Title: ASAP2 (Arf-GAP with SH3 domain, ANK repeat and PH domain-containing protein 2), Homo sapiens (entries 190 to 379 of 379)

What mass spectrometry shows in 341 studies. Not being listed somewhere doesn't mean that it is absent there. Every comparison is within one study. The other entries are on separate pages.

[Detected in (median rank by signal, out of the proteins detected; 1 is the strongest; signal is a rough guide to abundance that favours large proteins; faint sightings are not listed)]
sperm [rank 3400 of 5600 (2 studies, 1700 to 5200)]
synovial fibroblasts [rank 3600 of 6000 (1 study)]
entorhinal cortex [rank 3200 of 4800 (1 study)]
Huh7 cells [rank 3900 of 7200 (3 studies, 1800 to 4700)]
LNCaP cells [rank 4000 of 7600 (2 studies, 4000 to 4100)]
intestinal organoid monolayers (Homo sapiens with microbial community) [rank 3700 of 6300 (1 study)]
T24 cells [rank 4100 of 7700 (2 studies, 3600 to 4600)]
medulloblastoma [rank 3900 of 7200 (1 study)]
A375 cells [rank 4200 of 8000 (4 studies, 2700 to 5500)]
AC16 cells [rank 3800 of 6500 (2 studies, 3600 to 3900)]
BT-549 cells [rank 4000 of 7200 (2 studies, 3600 to 4300)]
brain microvascular endothelial cells [rank 3800 of 6500 (2 studies, 3600 to 4000)]
U1 cells (Homo sapiens with Human immunodeficiency virus 1) [rank 3800 of 6400 (1 study)]
NCI-H660 cells [rank 4600 of 9500 (1 study)]
hippocampus [rank 3300 of 4800 (1 study)]
pericytes (Homo sapiens with Severe acute respiratory syndrome coronavirus 2) [rank 3900 of 6500 (1 study)]
liver sinusoidal endothelial cells [rank 4000 of 6800 (1 study)]
ovarian tumor [rank 4000 of 6800 (2 studies, 3900 to 4100)]
LS1034 cells [rank 4300 of 7900 (1 study)]
bone marrow mesenchymal stromal cells [rank 3700 of 5800 (1 study)]
MFM223 and MDA-MB-231 cells [rank 4000 of 6900 (1 study)]
liver [rank 4200 of 7500 (2 studies, 3100 to 5300)]
low-grade serous ovarian carcinoma cell lines [rank 3600 of 5500 (1 study)]
Ishikawa cells [rank 4000 of 6800 (1 study)]
prostate cancer organoids [rank 4100 of 7100 (1 study)]
HepG2 cells [rank 4200 of 7300 (5 studies, 780 to 5200)]
SW480 cells [rank 4400 of 7900 (5 studies, 2400 to 5500)]
pericytes (Homo sapiens with Human immunodeficiency virus 1 with Severe acute respiratory syndrome coronavirus 2) [rank 4000 of 6500 (1 study)]
T47D cells [rank 3900 of 6200 (2 studies, 3600 to 4200)]
iPSC-derived retinal pigment epithelium [rank 4300 of 7600 (1 study)]
cardiac organoids [rank 4000 of 6600 (1 study)]
embryonic stem cells [rank 4800 of 9300 (2 studies, 4400 to 5200)]
induced hepatocytes [rank 3800 of 5900 (1 study)]
HCT116 cells [rank 4300 of 7400 (5 studies, 800 to 6000)]
LNCaP AI cells [rank 4100 of 6700 (1 study)]
MCF10A cells [rank 4300 of 7400 (3 studies, 2800 to 4500)]
HEK293 cells [rank 4500 of 8200 (3 studies, 4400 to 4800)]
hepatic stellate cells [rank 4000 of 6400 (1 study)]
tumor [rank 4000 of 6200 (1 study)]
dermal fibroblasts [rank 3900 of 5900 (3 studies, 3400 to 4500)]
iPSC-derived macrophages [rank 4800 of 9100 (1 study)]
A549 cells (Homo sapiens with Influenza A virus) [rank 4800 of 8800 (2 studies, 3900 to 5600)]
Jurkat cells [rank 4500 of 7700 (1 study)]
telencephalic organoids [rank 3900 of 5900 (1 study)]
K029A cells [rank 4100 of 6600 (1 study)]
SK-N-BE(2) cells [rank 3800 of 5600 (1 study)]
foreskin fibroblasts [rank 4400 of 7200 (1 study)]
retinal pigment epithelium [rank 4300 of 7100 (1 study)]
iPSC-derived astrocytes [rank 4300 of 6900 (2 studies, 4200 to 4500)]
prostate cancer cells [rank 5200 of 9600 (1 study)]
U-87 MG cells [rank 4700 of 7900 (2 studies, 3800 to 5600)]
Huh7 cells (Homo sapiens with MERS coronavirus) [rank 4400 of 6900 (1 study)]
glioblastoma cells [rank 4900 of 8700 (2 studies, 4900 to 5000)]
skin organoid epidermis [rank 4500 of 7100 (1 study)]
RKO cells [rank 4600 of 7300 (3 studies, 3900 to 4600)]
iPSC-derived cardiomyocytes [rank 4300 of 6500 (1 study)]
colorectal tumor [rank 5400 of 10000 (1 study)]
embryoid bodies [rank 4600 of 7200 (1 study)]
KYSE-270 cells [rank 5000 of 8300 (1 study)]
cancer-associated fibroblasts [rank 4400 of 6400 (1 study)]
thoracic aorta [rank 4600 of 6800 (1 study)]
jejunal enteroids [rank 4600 of 6700 (1 study)]
LM2 cells [rank 4800 of 7400 (1 study)]
SK-MEL-2 cells [rank 5100 of 8000 (1 study)]
PSN1 cells [rank 5400 of 8900 (1 study)]
SEM cells [rank 5300 of 8100 (1 study)]
THP-1 macrophages [rank 4900 of 7100 (1 study)]
THP-1 macrophages (Homo sapiens with Vaccinia virus) [rank 5000 of 7200 (1 study)]
MAST109 cells [rank 5500 of 8700 (1 study)]
colon organoids [rank 5100 of 7500 (1 study)]
IMR-90 cells [rank 5100 of 7500 (1 study)]
LPS141 cells [rank 5400 of 8200 (1 study)]
mammary xenograft tumor (Homo sapiens with Mus musculus) [rank 5400 of 8100 (1 study)]
NCI-H2030 cells [rank 5400 of 7900 (1 study)]
KCNR cells [rank 5700 of 8700 (1 study)]
induced pluripotent stem cells [rank 5500 of 8100 (3 studies, 4600 to 6500)]
Merkel cell carcinoma xenograft tumor (Homo sapiens with Mus musculus) [rank 6400 of 11000 (1 study)]
SU.86.86 cells [rank 5500 of 7900 (1 study)]
trophectoderm-like cells [rank 5800 of 8600 (1 study)]
Mast97 cells [rank 5800 of 8700 (1 study)]
DLD-1 cells [rank 6300 of 9300 (2 studies, 6000 to 6600)]

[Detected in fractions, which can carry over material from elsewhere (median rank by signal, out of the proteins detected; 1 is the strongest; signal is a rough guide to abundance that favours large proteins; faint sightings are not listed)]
MDA-MB-231 cells, extracellular vesicles [rank 490 of 2100 (1 study)]

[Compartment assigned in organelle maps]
cytosol [NCI-H2009 cells, HEK293 cells, SGBS preadipocytes]
cytosol, including cytoskeleton [HCC827 cells, MCF7 cells]
nucleus (UniProt gives cytoplasm and Golgi) [CFBE41o- cells]

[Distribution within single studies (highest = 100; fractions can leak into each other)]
pleura cancer cell lines 100, thyroid cancer cells 68, stomach cancer cell lines 61, kidney cancer cell lines 58, down to haematopoietic and lymphoid cancer cell lines 17
MCF7 cells 100, HCC70 cells 71, HCC1937 cells 69, HCC1954 cells 64, down to BT-549 cells 52
HCC1419 cells 100, MCF7 cells 81, SUM149PT cells 73, BT-20 cells 68, down to HCC38 cells 42
HT-29 cells 100, RKO cells 14, induced pluripotent stem cells 12
foreskin fibroblasts 100, embryoid bodies 77, embryonic stem cells 47
foreskin fibroblasts 100, embryoid bodies 62, embryonic stem cells 39
MHH-CALL-3 cells 100, SUP-B15 cells 100, LC4-1 cells 98, COG-LL-355h cells 96, down to TALL-104 cells 24
COR-L24 cells 100, KYSE-270 cells 21, SU.86.86 cells 12, TT cells 1
MCF7 cells 100, SK-MEL-2 cells 58, LPS141 cells 47, NCI-H2030 cells 43, down to BLM cells 28
HPAC cells 100, PANC-1 cells 64, AsPC-1 cells 54, Panc 10.05 cells 29, down to MIA PaCa-2 cells 13

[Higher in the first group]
extracellular vesicles isolated from human amniotic fluid | term vs second trimester gestation | 2-fold (n=6)
human Calu-3 cells | SARS-CoV-2 infection (24 h) vs mock | 2.2-fold (n=3)
differentiated epithelial cells of human colon organoids grown in vitro vs stem cells of human colon organoids grown in vitro | differentiated cells vs stem cells | 1.6-fold (n=3)
cultured human cells | STM METTL3 inhibitor vs DMSO | 1.4-fold (n=4)
embryoid bodies differentiated from human hi12 iPSCs vs human hi12 induced pluripotent stem cells | embryoid bodies vs iPSCs | 2.3-fold (n=3)
embryoid bodies differentiated from human H9 embryonic stem cells vs human H9 embryonic stem cells | embryoid body differentiation vs undifferentiated stem cells | 1.6-fold (n=3)
embryoid bodies differentiated from human HS980 embryonic stem cells vs human HS980 embryonic stem cells | embryoid body differentiation vs undifferentiated stem cells | 1.6-fold (n=3)
human hTERT RPE-1 retinal pigment epithelial cells | ionizing radiation-induced senescence vs proliferating cells | 1.9-fold (n=4)
induced hepatocytes differentiated from human iPSCs in culture vs human induced pluripotent stem cells | induced hepatocytes vs iPSCs, both control | 1.9-fold (n=5)
human hiPSC-derived Ngn2-induced neurons vs human hiPSCs | Ngn2-induced neurons (18 days) vs hiPSCs | 4.4-fold (n=2)
H9 human embryonic stem cells differentiating into induced neurons by NGN2 induction | day 2 vs day 0 of neuronal differentiation | 1.4-fold (n=2)
H9 human embryonic stem cells differentiating into induced neurons by NGN2 induction | day 4 vs day 0 of neuronal differentiation | 1.7-fold (n=2)
H9 human embryonic stem cells differentiating into induced neurons by NGN2 induction | day 6 vs day 0 of neuronal differentiation | 2.2-fold (n=2)
H9 human embryonic stem cells differentiating into induced neurons by NGN2 induction | day 8 vs day 0 of neuronal differentiation | 1.9-fold (n=2); this study has 2 more such comparisons
human iPSC-derived cells carrying doxycycline-inducible NGN2, cultured feeder-free | day 7 of neuronal induction vs undifferentiated iPSCs | 1.6-fold (n=3)
human iPSC-derived cells carrying doxycycline-inducible NGN2, cultured feeder-free | day 14 of neuronal induction vs undifferentiated iPSCs | 2.1-fold (n=3)
human iPSC-derived endothelial cells vs human induced pluripotent stem cells | iPSC-derived endothelial cells (day 21) vs undifferentiated iPSCs | 6.3-fold (n=3)
human induced pluripotent stem cells differentiated into keratinocytes in culture | day 17 of differentiation vs day 0 | 1.7-fold (n=5)
human iPSC-derived microglia-like cells | 1000 nM PTN vs untreated | 3.2-fold (n=4)
human KOLF2.1J iPSCs differentiated into neurons in culture | day 3 of neuronal differentiation vs undifferentiated iPSCs | 1.9-fold (n=5)
human KOLF2.1J iPSCs differentiated into neurons in culture | day 7 of neuronal differentiation vs undifferentiated iPSCs | 2.7-fold (n=5)
human KOLF2.1J iPSCs differentiated into neurons in culture | day 10 of neuronal differentiation vs undifferentiated iPSCs | 5.3-fold (n=5)
human KOLF2.1J iPSCs differentiated into neurons in culture | day 14 of neuronal differentiation vs undifferentiated iPSCs | 5.5-fold (n=5); this study has 2 more such comparisons
human MCF10A cells | TGF-β1 (10 days) vs untreated | 1.3-fold (n=2)
human MDA-MB-231 breast cancer cells | palbociclib (7 days) vs DMSO, in serum-containing medium | 1.5-fold (n=2)
human MDA-MB-231 breast cancer cells | palbociclib (7 days) vs DMSO, serum-free medium for the last 24 h | 1.4-fold (n=3)
serum-free culture medium of human MDA-MB-231 breast cancer cells | palbociclib (7 days) vs DMSO | 1.3-fold (n=3)
pancreatic cells differentiated in vitro from human embryonic stem cell line HUES8 | day 59 duct-like organoids vs day 13 pancreatic progenitors | 1.3-fold (n=3)
human RPE1 cells arrested in G1 with palbociclib | palbociclib 6 days vs 2 days | 1.3-fold (n=3)
human SH-SY5Y neuroblastoma cells | retinoic acid (7 days) vs vehicle | quantified only in RA 7 d (n=3)
human SH-SY5Y neuroblastoma cells | differentiated vs undifferentiated, wild type | 3.2-fold (n=3)
human SH-SY5Y neuroblastoma cells | retinoic acid in 10% FBS for 6 days vs undifferentiated | 1.8-fold (n=3)
human SH-SY5Y neuroblastoma cells | retinoic acid then retinoic acid plus TPA in 10% FBS for 6 days vs undifferentiated | 1.8-fold (n=3)
human SH-SY5Y neuroblastoma cells | retinoic acid in 3% FBS for 6 days vs undifferentiated | 3.5-fold (n=3)
human SH-SY5Y neuroblastoma cells | retinoic acid then retinoic acid plus TPA in 3% FBS for 6 days vs undifferentiated | 2.1-fold (n=3)
human SK-HEP-1 hepatocellular carcinoma cells | 3D culture vs 2D culture | 1.5-fold (n=4)
human pluripotent stem cells differentiating into cerebral organoids | 8 days vs 0 min of differentiation | 1.9-fold (n=4)
human SU-DHL-6 diffuse large B cell lymphoma cells | DOT1L inhibitor plus EZH2 inhibitor vs DMSO | 2-fold (n=4)
human SUM159 breast cancer cells | MZ1-resistant vs parental | 1.8-fold (n=4)
human SW1222 colorectal cancer cells | hypoxia vs normoxia, both at pH 6.4 | 2.5-fold (n=3)
human SW1222 colorectal cancer cells | acidic pH 6.4 vs pH 7.4, both in hypoxia | 2-fold (n=3)
human naive pluripotent stem cells differentiated in 2D culture toward trophectoderm | 2% DMSO vs N2B27 medium without DMSO | 1.7-fold

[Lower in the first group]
adrenal gland tissue from children | adrenocortical tumour vs normal adrenal tissue | 1.6-fold (n=32)
surgically resected breast tissue from patients with triple-negative breast cancer | triple-negative breast tumor vs matched adjacent non-tumor tissue | 1.7-fold (n=9)
adipocytes differentiated in culture from stromal vascular fraction cells of human subcutaneous adipose tissue | rosiglitazone vs solvent control | 2.1-fold (n=7)
human HEK293 wild-type cells | hypoxia (1% O2, 1 week) vs normoxia (21% O2) | 1.7-fold (n=3)
human HEK293T cells | NDUFS2 knockout vs wild type | 1.6-fold (n=3)
human Huh7 hepatoma cells | MERS-CoV infection (24 h) vs mock | 1.4-fold (n=3)
ileal biopsies from patients with Crohn's disease | ulcer edge vs paired non-involved tissue | 1.6-fold (n=8)
human K029A melanoma cells | chronic BRAF-inhibitor resistant vs parental, both DMSO-treated | 1.5-fold (n=3)
immortalized human KM155C25 skeletal muscle satellite cells | differentiation day 2 (48 h) vs proliferating myoblasts (day -1) | 1.3-fold (n=3)
immortalized human KM155C25 skeletal muscle satellite cells | differentiation day 3 (72 h) vs proliferating myoblasts (day -1) | 1.5-fold (n=3)
immortalized human KM155C25 skeletal muscle satellite cells | differentiation day 4 (96 h) vs proliferating myoblasts (day -1) | 1.6-fold (n=3)
human PaTu-8902 pancreatic cancer cells | 500 nM brequinar (7 days) vs DMSO | 1.6-fold (n=3)
human PaTu-8902 pancreatic cancer cells | 5 uM brequinar (7 days) vs DMSO | 1.4-fold (n=3)
patient-derived organoids from metastatic prostate cancer (line B110L) | olaparib plus abiraterone (24 h) vs untreated | 1.6-fold (n=2)
in vitro differentiated human SGBS adipocytes | 10 µM TBBPS vs DMSO (4 days) | 1.6-fold (n=4)
in vitro differentiated human SGBS adipocytes | rosiglitazone vs DMSO (8 days) | 1.9-fold (n=3)
in vitro differentiated human SGBS adipocytes | 10 µM TBBPS vs DMSO (8 days) | 1.7-fold (n=4)
in vitro differentiated human SGBS adipocytes | 10 µM TCBPS vs DMSO (8 days) | 1.7-fold (n=4)
human SH-SY5Y neuroblastoma cells | differentiation for 10 days vs undifferentiated, wild type | 2.4-fold (n=3)
human UM-Chor1 chordoma cells expressing Cas9 | TBXT-inhibiting DARPin D4 vs control DARPin E3_5, both with non-targeting sgRNA | 1.5-fold (n=3)

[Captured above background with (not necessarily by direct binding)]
anti-FLAG pull-downs from human HCT116 cells | FLAG-KBP1 pull-down vs empty vector | 4.9-fold (n=7)
anti-FLAG pull-downs from human HKE3 cells | FLAG-KBP1 pull-down vs empty vector | 7.2-fold (n=7)
anti-HA pull-downs from human MCF-10A cells | HA-PEAK3 pull-down vs empty vector pull-down, no EGF | quantified only in PEAK3 no EGF (n=3)
anti-HA pull-downs from human MCF-10A cells | HA-PEAK3 pull-down vs empty vector pull-down, both with EGF for 5 min | quantified only in PEAK3 EGF (n=3)

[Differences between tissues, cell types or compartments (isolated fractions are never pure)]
Homo sapiens | foreskin fibroblasts vs H9 embryonic stem cells | 2.1-fold higher (n=3)
Homo sapiens | foreskin fibroblasts vs HS980 embryonic stem cells | 2.5-fold higher (n=3)
Homo sapiens | HT-29 cells vs iPSCs | 8.4-fold higher (n=3)
Homo sapiens | HUVECs vs iPSCs | 4.8-fold higher (n=3)

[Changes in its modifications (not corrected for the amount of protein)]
S701 phosphorylation (O43150): human 59M ovarian cancer cells | CT45 siRNA vs control siRNA, carboplatin | 2.4-fold lower (n=4)
S701 phosphorylation (O43150): washed blood platelets from healthy adult volunteers | CRP-XL (10 µg/ml, 5 min) vs resting | 1.3-fold lower (n=5)
S701 phosphorylation (O43150): human H1975 lung adenocarcinoma cells | osimertinib-resistant AZR4 vs sensitive parental, both treated with 50 nM osimertinib for 1 h | 2.2-fold lower (n=3)
S701 phosphorylation (O43150): human OVCAR5 ovarian cancer cells | cisplatin for 24 h vs untreated, V5 control cells | 2.2-fold lower (n=4)
S701 phosphorylation (O43150): human OVCAR5 ovarian cancer cells | cisplatin for 24 h vs untreated, V5-CT45 cells | 1.8-fold lower (n=4)
S701 phosphorylation (O43150): human PANC-1 pancreatic carcinoma cells | vvDD-IL2 vaccinia virus infection vs mock | 2.4-fold lower (n=4)
S701 phosphorylation (O43150): human retinal pigment epithelial cells | okadaic acid vs untreated | 1.4-fold lower (n=3)
S701 phosphorylation (O43150): differentiated human SGBS adipocytes at day 12 | 2 µM rosiglitazone vs solvent control | 2.8-fold lower (n=4)
S701 phosphorylation (O43150): human pluripotent stem cells differentiating into cerebral organoids | 4 days vs 0 min of differentiation | 1.5-fold higher (n=4)
S701 phosphorylation (O43150): human pluripotent stem cells differentiating into cerebral organoids | 8 days vs 0 min of differentiation | 1.8-fold higher (n=4)
S712 phosphorylation (O43150): human retinal pigment epithelial cells | USP7 inhibitor (4 h) vs untreated | 1.3-fold higher (n=2)
S712 phosphorylation (O43150): human RPE1 epithelial cells | DYRK1B-SFB overexpression (doxycycline, 36 h) vs DYRK1B control line | 1.3-fold lower (n=2)
S722 phosphorylation (O43150): washed blood platelets from healthy adult volunteers | CRP-XL (10 µg/ml, 5 min) vs resting | 2.2-fold higher (n=5)
S722 phosphorylation (O43150): human cardiac myocytes (HCM) in culture | 10% serum (10 min) vs untreated | 2.6-fold higher (n=4)
S722 phosphorylation (O43150): human HaCaT cells | 10% serum (10 min) vs untreated | 1.5-fold higher (n=4)
S770 phosphorylation (O43150): human DLD-1 cells | 10% serum (10 min) vs untreated | 14-fold lower (n=4)
S770 phosphorylation (O43150): human MIA PaCa-2 cells | 10% serum (10 min) vs untreated | 51-fold lower (n=4)
S809 phosphorylation (O43150): human HaCaT cells | 10% serum (10 min) vs untreated | 10-fold lower (n=4)
S820 phosphorylation (O43150): human RPE1 epithelial cells | DYRK1B-SFB overexpression (doxycycline, 36 h) vs DYRK1B control line | 2.1-fold higher (n=2)
S820 phosphorylation (O43150): differentiated human SGBS adipocytes at day 12 | 2 µM rosiglitazone vs solvent control | 2.6-fold lower (n=4)
S822 phosphorylation (O43150): human HaCaT cells | 10% serum (10 min) vs untreated | 2.7-fold higher (n=4)
S822 phosphorylation (O43150): human OVCAR5 ovarian cancer cells | cisplatin for 24 h vs untreated, V5-CT45 cells | 1.7-fold lower (n=4)
S822 phosphorylation (O43150): differentiated human SGBS adipocytes at day 12 | 2 µM rosiglitazone vs solvent control | 2.6-fold lower (n=4)
T843 phosphorylation (O43150): washed blood platelets from healthy adult volunteers | CRP-XL (10 µg/ml, 5 min) vs resting | 1.5-fold lower (n=5)
T845 phosphorylation (O43150): human cardiac myocytes (HCM) in culture | 10% serum (10 min) vs untreated | 5-fold lower (n=4)